# Danio rerio acta2, Actin alpha 2, smooth muscle

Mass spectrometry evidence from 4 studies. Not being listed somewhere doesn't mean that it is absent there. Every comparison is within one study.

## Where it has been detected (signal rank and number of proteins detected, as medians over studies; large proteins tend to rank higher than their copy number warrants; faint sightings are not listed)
• liver	rank 140 of 5200 (1 study)
• larva	rank 340 of 6000 (1 study)
• larval trunk	rank 580 of 5700 (1 study)

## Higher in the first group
• bbs1 knockout vs wild type — whole eyes of adult zebrafish — quantified only in bbs1 knockout (n=4)